# Sus scrofa TRIM59 (Tripartite motif containing 59)

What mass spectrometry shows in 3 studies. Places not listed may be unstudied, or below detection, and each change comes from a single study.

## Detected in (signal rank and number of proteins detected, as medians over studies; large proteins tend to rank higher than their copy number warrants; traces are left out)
- right ventricle; #3500 of 5000 (1 study)
- left atrium; #3600 of 5200 (1 study)
- anterior pituitary cells; #4000 of 6400 (1 study)
- pancreatic ductal organoids; #5300 of 8300 (1 study)